## Polar metabolites and lipids in liver of sedentary adult female F344 rats (HILIC positive mode)

Livers were taken from six-month-old female Fischer 344 rats that served as sedentary controls in an endurance training study. For 8 weeks these rats were placed on a stationary treadmill for 15 minutes a day, five days a week, alongside trained animals. Liver powder was extracted in aqueous acetonitrile/methanol and analysed by hydrophilic interaction chromatography with positive-mode electrospray. This method favours polar, readily protonated compounds such as amino acids, choline derivatives, acylcarnitines and phospholipids.

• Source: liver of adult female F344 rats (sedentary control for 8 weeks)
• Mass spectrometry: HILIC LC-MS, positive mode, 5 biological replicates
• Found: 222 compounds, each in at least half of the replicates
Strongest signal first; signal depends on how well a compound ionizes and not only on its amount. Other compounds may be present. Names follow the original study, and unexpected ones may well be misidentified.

• Phosphocholine
• Leucine
• Isoleucine
• Valine
• Phenylalanine
• PC 36:2
• Glycerophosphocholine
• Betaine
• beta-Alanine
• CAR 2:0
• Carnitine
• Retinol
• Tyrosine
• PE 38:6
• PE 38:4
• Tryptophan
• Sarcosine
• ADMA
• SDMA
• Alloisoleucine
• PE 36:4
• LPC 16:0
• PE 40:6
• PE 34:2
• Choline
• SM 34:1;O2
• Nicotinamide
• Taurine
• Glutamine
• LPC 18:0
• PC 34:3
• CAR 4:0
• 2-Aminoisobutyric acid
• Glycocholic acid
• Proline betaine
• Glutathione
• PE 36:2
• SM with a 18:0 acyl chain
• DMGV
• Adenosine
• Lysine
• Trigonelline
• CAR 3:0
• PC 32:2
• Histidine
• SM with a 22:1 acyl chain
• PE P-38:5
• SM 40:1;O2
• Cer 18:1;O2/24:1
• CAR 16:0
• Sphingosine
• LPE 18:0
• Proline
• GABA
• PC 30:0
• Pantothenic acid
• PE P-36:5
• PE P-38:6
• Inosine
• Creatine
• 4-Pyridoxic acid
• PC 34:4
• LPC 18:2
• LPC 20:4
• LPE 16:0
• Gamma-butyrobetaine
• PC O-36:5
• Phytosphingosine
• N-Acetylaspartic acid
• PE P-40:7
• SM 38:1;O2
• CAR 18:1
• Alanine
• CAR 14:0
• 3-Guanidinopropionic acid
• Histamine
• PE 34:0
• 4-Guanidinobutanoic acid
• CAR 5:0
• Pseudouridine
• N-Acetylhistidine
• Arginine
• LPC 18:1
• CAR 4:0;OH
• Cytosine
• Thiamine
• Cytidine
• PE P-38:7
• LPC 22:6
• N-Acetylcysteine
• 1-Methylnicotinamide
• PC O-38:6
• CAR 18:0
• Biliverdin
• CAR 14:1
• SM with a 18:1 acyl chain
• 5'-Methylthioadenosine
• Cer 18:1;O2/16:0
• LPE 20:4
• Dimethylglycine
• Deoxycytidine
• CAR 18:2
• LPC 18:3
• N6,N6,N6-Trimethyllysine
• SM 34:2;O2
• N-Acetylputrescine
• N-Acetylgalactosamine
• Xanthosine
• Glutamic acid
• Glycodeoxycholic acid or Glycochenodeoxycholic acid
• Imidazolepropionic acid
• CAR 12:0
• LPE 22:6
• S-Adenosylmethionine
• Deoxyadenosine
• Ornithine
• LPE 20:0
• Methionine
• PC P-38:7
• Aspartic acid
• S-Adenosylhomocysteine
• Creatinine
• LPE 18:1
• NMMA
• Glycine
• Sphinganine
• Xanthine
• CAR 14:2
• N6-Acetyllysine
• Threonine
• CAR 8:0
• CAR 6:0
• N1-Acetylspermidine
• LPC 16:1
• CAR 20:0
• N-Acetylmethionine
• PS P-36:2
• CAR 20:4
• LPE 18:2
• CAR 10:0
• CAR 7:0
• 5-Methylcytidine
• Homoarginine
• CAR 12:1
• Urocanic acid
• 3-Methylhistidine
• CAR 5:0;DC
• Allantoin
• LPC 22:5
• Hypotaurine
• LPE 18:3
• Citrulline
• PC O-34:3
• Guanosine
• S-Methylcysteine S-oxide
• 5-Methylcytosine
• CAR 18:1;OH
• Asparagine
• N-Acetylornithine
• Serotonin
• CAR 16:0;OH
• LPC 14:0
• Uric acid
• Anserine
• Serine
• Biopterin
• Linoleoyl ethanolamide
• LPC P-18:1
• LPC 20:3
• LPC 24:0
• CAR 3:0;DC
• N-Acetyltryptophan
• Phenylacetylglycine
• PS P-36:3
• Pipecolic acid
• N4-Acetylcytidine
• N6-Methyllysine
• N-Acetylleucine
• Hydroxyproline
• PE P-34:2
• C-Glycosyltryptophan
• Imidazoleacetic acid
• Guanidinosuccinic acid
• LPC 22:4
• N-Carbamoyl-beta-alanine
• N1-Methyl-2-pyridone-5-carboxamide
• 1-Methyladenosine
• CAR 26:0
• PE P-34:3
• Putrescine
• Hippuric acid
• N-Acetylglutamine
• 7-Methylguanine
• LPC 20:1
• Phenylacetylglutamine
• SM with a 14:0 acyl chain
• Homocitrulline
• N-alpha-Acetylarginine
• Ala-Ala
• Methylimidazoleacetic acid
• 5-Hydroxytryptophol
• Guanidoacetic acid
• Glutamyl-lysine
• Pterin
• N-Acetylhistamine
• Acetylcholine
• N-Lauroylglycine
• Acisoga
• 21-Deoxycortisol
• Kynurenic acid
• N-Methylproline
• CAR DC 3:0;Me
• Methionine sulfoxide
• CAR 9:0
• Pro-Gly
• N6,N6-Dimethyllysine
• Arachidoyl ethanolamide
• Carnosine
• 2'-Deoxyuridine
• 2'-O-Methyladenosine
• Methylguanidine
• 1-Methylhistamine

Phosphocholine dominates the signal, followed by the branched-chain amino acids, phenylalanine, glycerophosphocholine, betaine and carnitine with acetylcarnitine. Together these reflect the liver's heavy phospholipid and one-carbon metabolism. Retinol ranks high, consistent with the liver's role as the main vitamin A store, and glycocholic acid represents bile acid conjugation; rankings follow ion intensity, which differs between compounds, and are not a direct measure of amount.